== ipla-7, Intracelllar PhosphoLipase A family, Caenorhabditis elegans ==

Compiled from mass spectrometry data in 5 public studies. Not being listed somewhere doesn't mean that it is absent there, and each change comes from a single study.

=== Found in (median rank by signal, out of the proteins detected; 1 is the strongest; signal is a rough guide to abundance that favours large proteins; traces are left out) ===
whole animal [rank 2600 of 6000 (1 study)]
young adult [rank 3000 of 5400 (1 study)]

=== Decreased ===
whole L1 larvae of Caenorhabditis elegans (wild type N2) | UV-B (60 mJ/cm2, 6 h) vs mock treatment | 3.9-fold (n=5)
whole L1 larvae of Caenorhabditis elegans lin-52(n771) mutants | UV-B (60 mJ/cm2, 6 h) vs mock treatment | 3.9-fold (n=5)
insoluble protein aggregates from Caenorhabditis elegans | day 6 vs day 0, wild type | quantified only in wt D0 (n=3)
whole Caenorhabditis elegans worms | ufd-3 mutant vs wild type | 2.6-fold (n=3)
whole adult Caenorhabditis elegans worms fed E. coli HT115 | adult day 12 vs adult day 2, both control RNAi | 3.3-fold (n=5)